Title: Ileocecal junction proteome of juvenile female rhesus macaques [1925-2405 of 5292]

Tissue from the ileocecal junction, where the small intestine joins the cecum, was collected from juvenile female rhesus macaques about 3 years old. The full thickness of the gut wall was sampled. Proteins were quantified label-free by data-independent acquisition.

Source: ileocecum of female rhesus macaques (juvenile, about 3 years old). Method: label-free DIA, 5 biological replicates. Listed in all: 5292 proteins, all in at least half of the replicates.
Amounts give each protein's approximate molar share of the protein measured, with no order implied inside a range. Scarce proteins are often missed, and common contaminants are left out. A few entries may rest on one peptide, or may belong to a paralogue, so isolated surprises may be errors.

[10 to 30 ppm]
A0A1D5Q0P9; A0A1D5Q193; A0A1D5Q1E8; A0A1D5Q2Y2; A0A1D5Q3I6; A0A1D5Q3J7; A0A1D5Q5K3; A0A1D5Q633; A0A1D5Q845; A0A1D5Q8L9; A0A1D5Q9F0; A0A1D5QA12; A0A1D5QBM6.
A0A1D5QC65; A0A1D5QEH5; A0A1D5QF29; A0A1D5QFJ4; A0A1D5QG92; A0A1D5QHI0; A0A1D5QKM8; A0A1D5QKS3; A0A1D5QMH5; A0A1D5QNG0; A0A1D5QNP8; A0A1D5QQ74; A0A1D5QQ96.
A0A1D5QSN9; A0A1D5QTK4; A0A1D5QUD4; A0A1D5QUH2; A0A1D5QUJ1; A0A1D5QWN5 (Ig-like domain-containing protein); A0A1D5R0L4; A0A1D5R120; A0A1D5R167; A0A1D5R2C0; A0A1D5R3E6; A0A1D5R436; A0A1D5R4U3.
A0A1D5R6X7; A0A1D5R749; A0A1D5R913; A0A1D5R951; A0A1D5RCT4; A0A1D5RE15; A0A1D5REH6; A0A1D5RGD0; A0A1D5RGV2 (Ig-like domain-containing protein); A0A1D5RJA5; A0A1D5RKV9; A0A1D5RL09; ABCD3 (ATP-binding cassette sub-family D member 3).
ABCE1 (ATP-binding cassette sub-family E member 1); ABI2 (Abl interactor 2); ACAD11 (Acyl-CoA dehydrogenase family member 11); ACIN1 (Apoptotic chromatin condensation inducer in the nucleus); ACOT4 (palmitoyl-CoA hydrolase); ACOT9 (Acyl-CoA thioesterase 9); ADAMDEC1 (ADAM like decysin 1); AFM (Afamin); AGFG1 (Arf-GAP domain and FG repeat-containing protein 1); AIP (peptidylprolyl isomerase); AKAP1 (A-kinase anchor protein 1, mitochondrial); ALCAM (CD166 antigen); ALDH1L1 (10-formyltetrahydrofolate dehydrogenase).
ALDH3B1 (Aldehyde dehydrogenase); ALOX15 (Arachidonate 15-lipoxygenase); ANK3 (Ankyrin 3); ANXA3 (Annexin); AP1M1 (AP-1 complex subunit mu-1); AP1M2 (AP-1 complex subunit mu-2); AP2A2 (AP-2 complex subunit alpha); AP2S1 (AP-2 complex subunit sigma); AP3M1 (AP-3 complex subunit mu-1); ARF3 (peptidylprolyl isomerase); ARF6 (ADP-ribosylation factor 6); ARFIP1 (ADP ribosylation factor interacting protein 1); ARL2 (ADP-ribosylation factor-like protein 2).
ARPP19 (cAMP-regulated phosphoprotein 19); ATP2A3 (Calcium-transporting ATPase); ATP6V0A1 (V-type proton ATPase subunit a); ATP6V0D1 (V-type proton ATPase subunit); ATP6V1E1 (ATPase H+ transporting V1 subunit E1); BAX (Apoptosis regulator BAX); BCAT2 (Branched-chain-amino-acid aminotransferase); BCS1L (Mitochondrial chaperone BCS1); BIN1 (Bridging integrator 1); BOLA1 (BolA-like protein 1); BRI3BP (BRI3-binding protein); BTF3 (Transcription factor BTF3); BVES (Popeye domain-containing protein 1).
BZW1 (Basic leucine zipper and W2 domains 1); C1S (Complement C1s subcomponent); C2 (Complement C2); CAMK2G (calcium/calmodulin-dependent protein kinase); CASK (Peripheral plasma membrane protein CASK); CASP6 (Caspase-6); CBR4 (3-oxoacyl-[acyl-carrier-protein] reductase); CCAR2 (Cell cycle and apoptosis regulator 2); CCDC124 (Coiled-coil domain containing 124); CCDC6 (Coiled-coil domain containing 6); CD2AP (CD2 associated protein); CD38 (ADP-ribosyl cyclase/cyclic ADP-ribose hydrolase 1); CD53 (Tetraspanin).
CDC5L (Cell division cycle 5-like protein); CDV3 (Protein CDV3 homolog isoform b); CEND1 (Cell cycle exit and neuronal differentiation protein 1); CFDP1 (Craniofacial development protein 1); CHDH (Choline dehydrogenase); CKM (Creatine kinase M-type); CLU (Clusterin); CLUH (Clustered mitochondria protein homolog); CMAS (N-acylneuraminate cytidylyltransferase); COPS4 (COP9 signalosome complex subunit 4); COPS6 (COP9 signalosome complex subunit 6); COPS8 (COP9 signalosome complex subunit 8); COQ3 (Ubiquinone biosynthesis O-methyltransferase, mitochondrial).
COQ4 (Ubiquinone biosynthesis protein COQ4 homolog, mitochondrial); CPB1 (Carboxypeptidase B); CPSF7 (Cleavage and polyadenylation specificity factor subunit 7); CRMP1 (Dihydropyrimidinase-related protein 1); CRYL1 (L-gulonate 3-dehydrogenase); CRYZ (Quinone oxidoreductase); CSDE1 (Cold shock domain-containing protein E1); CSK (Tyrosine-protein kinase); CSNK2B (Casein kinase II subunit beta); CSTF2 (Cleavage stimulation factor subunit 2); CTBP1 (C-terminal-binding protein 1); CTNNA3 (Catenin alpha-3); CTNNBL1 (Beta-catenin-like protein 1).
CTSH (Pro-cathepsin H); CUL7 (Large ribosomal subunit protein uL2m); CYBA (Cytochrome b-245 light chain); CYP4F11 (Cytochrome P450 family 4 subfamily F member 11); DAG1 (Dystroglycan 1); DCTPP1 (dCTP pyrophosphatase 1); DDX19A (RNA helicase); DDX39A (RNA helicase); DERA (Deoxyribose-phosphate aldolase); DIAPH2 (Diaphanous related formin 2); DLG1 (Disks large homolog 1); DMWD (Myotonin-protein kinase); DNAJB4 (DnaJ heat shock protein family (Hsp40) member B4).
DOP1B (DOP1 leucine zipper like protein B); DPM1 (Dolichol-phosphate mannosyltransferase subunit 1); DPY30 (Protein dpy-30 homolog); DTYMK (Thymidylate kinase); DYM (Dymeclin); DYNLT1 (Dynein light chain Tctex-type 1); EEF1E1 (Eukaryotic translation elongation factor 1 epsilon-1); EFR3A (Protein EFR3 homolog A); EGK_01830 (Complement factor H); EGK_02109 (Nidogen-1); EGK_02392 (Junctophilin-2); EGK_02619 (Heat shock protein family A (Hsp70) member 12B); EGK_03416 (Guanylate cyclase).
EGK_05469 (Mannosyl-oligosaccharide glucosidase); EGK_05659 (E3 SUMO-protein ligase RanBP2); EGK_07119 (Isobutyryl-CoA dehydrogenase, mitochondrial); EGK_07722 (Endoplasmic reticulum metallopeptidase 1); EGK_08447 (MitoNEET-related protein 2); EGK_09570 (Rho-associated protein kinase 1); EGK_09713 (Asparagine--tRNA ligase, cytoplasmic); EGK_10308 (procollagen galactosyltransferase); EGK_10807 (SUMO-activating enzyme subunit 1); EGK_11469 (Inositol 1,4,5-trisphosphate receptor); EGK_11564 (Inter-alpha-trypsin inhibitor heavy chain 4); EGK_11745 (Anoctamin); EGK_11856 (Methylcrotonoyl-CoA carboxylase subunit alpha, mitochondrial).
EGK_12173 (Dynein light intermediate chain); EGK_12965 (AP-1 complex subunit gamma); EGK_13603 (sn-1-specific diacylglycerol lipase ABHD11); EGK_14034 (STAS domain-containing protein); EGK_14763 (Antigen peptide transporter 2); EGK_15513 (Afadin); EGK_16567 (Microtubule-associated protein 1B); EGK_17680 (Secretory carrier-associated membrane protein); EGK_17842 (Protein unc-45 homolog A); EGK_18389 (Acylphosphatase); EGK_19734 (Small ribosomal subunit protein bS16m); EGK_20077 (Caspase 7); EGK_21094 (Host cell factor 1).
EGK_21210 (SWI/SNF Subunit INI1 DNA binding domain-containing protein); EGK_21453 (Ig-like domain-containing protein); EIF1B (Eukaryotic Translation initiation factor 1B); EIF2B1 (Translation initiation factor eIF2B subunit alpha); EIF3H (Eukaryotic translation initiation factor 3 subunit H); EIF5B (Eukaryotic translation initiation factor 5B); ENO2 (phosphopyruvate hydratase); ENOPH1 (Enolase-phosphatase E1); EP300 (histone acetyltransferase); EPHB1 (Ephrin type-B receptor 1); EPN1 (Epsin 1); EPS15L1 (Epidermal growth factor receptor substrate 15-like 1); ERGIC1 (Endoplasmic reticulum-Golgi intermediate compartment protein).
ERLIN2 (Erlin); ETFDH (Electron transfer flavoprotein-ubiquinone oxidoreductase); F12 (Coagulation factor XII); F1D885 (Anti-quaternary epitope monoclonal antibody heavy chain); F6PUT7; F6R3N5; F6SPM3 (39S ribosomal protein L18, mitochondrial); F6T0Z6; F6TLR3; F6TS77; F6TVW3; F6V585; F6VB85.
F6VD19; F6W1J6; F6W2W2; F6WLV7; F6XD71; F6Y5F5; F6YLF6; F6YPE2; F6ZDE9; F6ZWZ7; F7BA16; F7CLE6; F7DTM2.
F7EKA5; F7F3H5; F7H3K9; F7H802; F7HJI6; FABP3 (Fatty acid binding protein 3); FAH (Fumarylacetoacetase); FBLN2 (Fibulin-2); FDPS (Farnesyl pyrophosphate synthase); FLOT1 (Flotillin); FNBP1 (Formin binding protein 1); FXYD3 (FXYD domain-containing ion transport regulator); G7N9A1.
GALE (UDP-glucose 4-epimerase); GALK2 (N-acetylgalactosamine kinase); GAR1 (H/ACA ribonucleoprotein complex subunit); GART (Trifunctional purine biosynthetic protein adenosine-3); GATM (Glycine amidinotransferase); GBA (Glucosylceramidase); GBP6 (Guanylate binding protein family member 6); GCDH (Glutaryl-CoA dehydrogenase, mitochondrial); GCLC (Glutamate--cysteine ligase); GFM1 (Elongation factor G, mitochondrial); GFM2 (Ribosome-releasing factor 2, mitochondrial); GGT5 (Glutathione hydrolase 5 proenzyme); GIMAP4 (GTPase, IMAP family member 4).
GLA (Alpha-galactosidase); GLB1 (Beta-galactosidase); GLS (glutaminase); GNAQ (Guanine nucleotide-binding protein subunit alpha); GNG10 (Guanine nucleotide-binding protein subunit gamma); GNPDA1 (Glucosamine-6-phosphate isomerase); GPS1 (COP9 signalosome complex subunit 1); GSK3B (Glycogen synthase kinase-3 beta); GTF2I (General transcription factor II-I); GUCY1A1 (Guanylate cyclase soluble subunit alpha-1); HACD3 (Very-long-chain (3R)-3-hydroxyacyl-CoA dehydratase); HARS2 (histidine--tRNA ligase); HDGFL3 (HDGF like 3).
HEBP2 (Heme-binding protein 2); HEXA (Beta-hexosaminidase); HGS (Hepatocyte growth factor-regulated tyrosine kinase substrate); HLA-DMB (HLA class II histocompatibility antigen, DM beta chain); HMBS (Porphobilinogen deaminase); HNMT (Histamine N-methyltransferase); HPCAL1 (Hippocalcin-like protein 1); HPRT1 (Hypoxanthine phosphoribosyltransferase); HSP90AA1 (Heat shock protein HSP 90-alpha isoform 2); HSPB7 (Heat shock protein beta-7); IGF2R (Cation-independent mannose-6-phosphate receptor); INPP5F (Inositol polyphosphate-5-phosphatase F); ISOC1 (Isochorismatase domain-containing protein 1).
ITGA3 (Integrin subunit alpha 3); ITGB3 (Integrin beta); ITIH1 (Inter-alpha-trypsin inhibitor heavy chain H1); ITIH4 (Inter-alpha-trypsin inhibitor heavy chain 4); ITIH5 (Inter-alpha-trypsin inhibitor heavy chain H5 isoform 1); ITPA (Inosine triphosphate pyrophosphatase); IVD (Isovaleryl-CoA dehydrogenase, mitochondrial); KIFBP (Nucleolar RNA helicase 2); KPNA1 (Importin subunit alpha); KPNA3 (Importin subunit alpha); L1CAM (Neural cell adhesion molecule L1); LARS (Leucine--tRNA ligase, cytoplasmic); LDHD (Probable D-lactate dehydrogenase, mitochondrial).
LEMD2 (LEM domain-containing protein 2); LHPP (Phospholysine phosphohistidine inorganic pyrophosphate phosphatase); LMCD1 (LIM and cysteine-rich domains protein 1); LNPEP (Leucyl-cystinyl aminopeptidase); LOC100424620 (Survival Motor Neuron Gemin2-binding domain-containing protein); LOC693357 (Collagen alpha-4(VI) chain-like); LOC706634 (glutathione transferase); LOC711440 (NADP-dependent oxidoreductase domain-containing protein); LOC714226 (Uncharacterized protein); LOC716188 (Nipsnap homolog 3B); LOC717946 (U8 snoRNA-decapping enzyme); LOC718859 (Fc gamma receptor and transporter); LRBA (Lipopolysaccharide-responsive and beige-like anchor protein).
LRRC47 (Leucine-rich repeat-containing protein 47); LXN (Latexin); MAMDC2 (MAM domain-containing protein 2); Mamu-A (MHC class I antigen); Mamu-DQA (MHC class II antigen); MAP2K2 (Dual specificity mitogen-activated protein kinase kinase 2); MAP3K20 (Mitogen-activated protein kinase kinase kinase 20); MAPK13 (Mitogen-activated protein kinase 13); MAPRE3 (Microtubule-associated protein RP/EB family member 3); MARC2 (Mitochondrial amidoxime reducing component 2); MBL1 (Mannose-binding protein C); MCM2 (DNA replication licensing factor MCM2); MCM4 (DNA replication licensing factor MCM4).
MFF (Mitochondrial fission factor); MISP (Mitotic spindle positioning); MOCS2 (Molybdopterin synthase sulfur carrier subunit); MRPL1 (Large ribosomal subunit protein uL1m); MRPL14 (Large ribosomal subunit protein uL14m); MRPL15 (Large ribosomal subunit protein uL15m); MRPL20 (Large ribosomal subunit protein bL20m); MRPL23 (Large ribosomal subunit protein uL23m); MRPL24 (Large ribosomal subunit protein uL24m); MRPL39 (Large ribosomal subunit protein mL39); MRPS18A (Large ribosomal subunit protein mL66); MRPS22 (Mitochondrial ribosomal protein S22); MRPS25 (Small ribosomal subunit protein mS25).
MSRB3 (L-methionine (R)-S-oxide reductase); MTCH1 (Mitochondrial carrier homolog 1); MYCBP (MYC binding protein); MYH10 (Myosin-10); MYO1B (Unconventional myosin-Ib); NCK2 (Cytoplasmic protein); NCKAP1 (Nck-associated protein 1); NCLN (Nicalin); NCOA5 (Nuclear receptor coactivator 5); ND6 (NADH-ubiquinone oxidoreductase chain 6); NDRG1 (N-myc downstream regulated 1); NDUFAF4 (NADH dehydrogenase [ubiquinone] 1 alpha subcomplex assembly factor 4); NHERF1 (Na(+)/H(+) exchange regulatory cofactor NHE-RF1).
NHLRC2 (NHL repeat-containing protein 2); NIT1 (Deaminated glutathione amidase); NT5C2 (Cytosolic purine 5'-nucleotidase); NUDC (Nuclear migration protein nudC); NUDT4 (diphosphoinositol-polyphosphate diphosphatase); OAS1 (2'-5' oligoadenylate synthase); OSBPL2 (Oxysterol-binding protein); OSGEP (N(6)-L-threonylcarbamoyladenine synthase); OVGP1 (Methylosome protein WDR77); PAK2 (non-specific serine/threonine protein kinase); PALM (Paralemmin-1); PARP14 (Poly [ADP-ribose] polymerase); PBLD (Phenazine biosynthesis-like domain-containing protein).
PCYT2 (ethanolamine-phosphate cytidylyltransferase); PDCD5 (Programmed cell death protein 5); PDE12 (2',5'-phosphodiesterase 12); PDHX (Dihydrolipoamide acetyltransferase component of pyruvate dehydrogenase complex); PDIA5 (Protein disulfide-isomerase A5); PDXDC1 (Pyridoxal-dependent decarboxylase domain-containing protein 1); PFDN2 (Prefoldin subunit 2); PFDN5 (Prefoldin subunit 5); PGLYRP2 (Peptidoglycan recognition protein 2); PITHD1 (PITH domain-containing protein 1); PITPNB (Phosphatidylinositol transfer protein beta isoform); PLA2G2A (Phospholipase A2); PLOD3 (procollagen-lysine 5-dioxygenase).
PLPP3 (Phospholipid phosphatase 3); PLXNB2 (Plexin-B2); PMPCB (Mitochondrial-processing peptidase subunit beta); PNN (Pinin); PNPO (Pyridoxine-5'-phosphate oxidase); PNPT1 (Polyribonucleotide nucleotidyltransferase 1, mitochondrial); POLR2A (DNA-directed RNA polymerase subunit); POLR2H (DNA-directed RNA polymerases I, II, and III subunit RPABC3); POLR2L (DNA-directed RNA polymerases I, II, and III subunit RPABC5); PPCS (Phosphopantothenate--cysteine ligase); PPIL1 (Peptidyl-prolyl cis-trans isomerase); PPM1G (protein-serine/threonine phosphatase); PPP1R1B (Protein phosphatase 1 regulatory subunit 1B).
PPP5C (Serine/threonine-protein phosphatase); PPT1 (Palmitoyl-protein thioesterase 1); PRKCA (Protein kinase C); PRKCH (Protein kinase C); PRPF40A (Pre-mRNA-processing factor 40 homolog A); PRPF8 (Pre-mRNA-processing-splicing factor 8); PSMD1 (26S proteasome non-ATPase regulatory subunit 1); PSMD12 (26S proteasome non-ATPase regulatory subunit 12); PSMD13 (26S proteasome non-ATPase regulatory subunit 13); PSMD3 (26S proteasome non-ATPase regulatory subunit 3); PTGES2 (Prostaglandin E synthase 2); PTGS1 (Prostaglandin G/H synthase 1); PTK2 (Focal adhesion kinase 1).
PTPN6 (Tyrosine-protein phosphatase non-receptor type); PXN (Paxillin); RAA1 (Angiogenin); RAB10 (small monomeric GTPase); RAB22A (RAB22A, member RAS onco family); RAB23 (Ras-related protein Rab-23); RAB25 (Ras-related protein Rab-25); RAB27A (small monomeric GTPase); RAB27B (small monomeric GTPase); RAB4A (Ras-related protein Rab-4); RAP1GDS1 (Rap1 GTPase-GDP dissociation stimulator 1); RBM10 (RNA binding motif protein 10); RBM25 (RNA-binding protein 25).
RCN1 (Reticulocalbin 1); RETSAT (All-trans-retinol 13,14-reductase); REXO2 (Oligoribonuclease, mitochondrial); RMDN1 (Regulator of microtubule dynamics protein 1); RNASE6 (Ribonuclease K6); RNPEP (Aminopeptidase B); ROCK2 (Rho-associated protein kinase); RPRD1B (Regulation of nuclear pre-mRNA domain-containing protein); RTN4IP1 (NAD(P)H oxidoreductase RTN4IP1, mitochondrial); SAA4 (Serum amyloid A protein); SCAMP3 (Secretory carrier-associated membrane protein); SCG2 (Secretogranin-2); SCIN (Scinderin).
SDF2L1 (Stromal cell derived factor 2 like 1); SEC22B (Vesicle-trafficking protein SEC22b); SEC23IP (SEC23-interacting protein); SEC24A (SEC24 homolog A, COPII coat complex component); SEC61G (Protein transport protein Sec61 subunit gamma); SERPINA3 (Alpha-1-antichymotrypsin); SERPINB6 (Serpin B6); SERPIND1 (Heparin cofactor 2); SERPINF2 (Serpin family F member 2); SFXN1 (Sidoreflexin); SGCE (Epsilon-sarcoglycan); SGPL1 (Sphingosine-1-phosphate lyase 1); SH3GLB1 (Endophilin-B1).
SLC25A13 (Electrogenic aspartate/glutamate antiporter SLC25A13, mitochondrial); SLC25A20 (Mitochondrial carnitine/acylcarnitine carrier protein); SLC44A2 (Choline transporter-like protein); SNW1 (SNW domain-containing protein 1); SNX2 (Sorting nexin-2); SPINT2 (Kunitz-type protease inhibitor 2); SREK1 (Splicing regulatory glutamic acid and lysine rich protein 1); SRP68 (Signal recognition particle subunit SRP68); SRPRB (Signal recognition particle receptor subunit beta); SRRM2 (Serine/arginine repetitive matrix 2); SRSF9 (Serine/arginine-rich splicing factor 9); SSH3 (protein-serine/threonine phosphatase); STAT3 (Signal transducer and activator of transcription).
STK24 (Serine/threonine-protein kinase 24); STK26 (Serine/threonine-protein kinase 26); STK39 (non-specific serine/threonine protein kinase); STT3B (Dolichyl-diphosphooligosaccharide--protein glycosyltransferase subunit STT3B); STUB1 (E3 ubiquitin-protein ligase CHIP); TBC1D15 (TBC1 domain family member 15); TBCD (Tubulin-specific chaperone D); TCOF1 (Treacle ribosome biosis factor 1); TFG (Protein TFG isoform 1); TFRC (Transferrin receptor protein 1); THOP1 (Thimet oligopeptidase); TIAL1 (Nucleolysin TIAR); TM9SF2 (Transmembrane 9 superfamily member).
TMCO1 (Calcium load-activated calcium channel); TMEM33 (Transmembrane protein 33); TMT1B (Methyltransferase-like protein 7B); TOMM70 (Mitochondrial import receptor subunit TOM70); TP53BP1 (TP53-binding protein 1); TRAPPC3 (Trafficking protein particle complex subunit); TSFM (Elongation factor Ts, mitochondrial); TSG101 (Tumor susceptibility 101); TSN (Translin); TTC39B (Tetratricopeptide repeat protein 39B); TTLL12 (Tubulin--tyrosine ligase-like protein 12); U2SURP (U2 snRNP-associated SURP motif-containing protein); UBA6 (Ubiquitin-like modifier-activating enzyme 6).
UBE2Z (Ubiquitin-conjugating enzyme E2 Z); UFM1 (Ubiquitin-fold modifier 1); UMPS (Uridine 5'-monophosphate synthase); USP7 (Ubiquitin carboxyl-terminal hydrolase 7); VCAN (Versican core protein); VILL (Villin like); WBP11 (WW domain-binding protein 11); WDR83OS (Alpha-mannosidase); XDH (Xanthine dehydrogenase/oxidase); XPO1 (Exportin-1); YIPF5 (Protein YIPF); ZADH2 (15-oxoprostaglandin 13-reductase); ZNF514 (Small ribosomal subunit protein uS5m).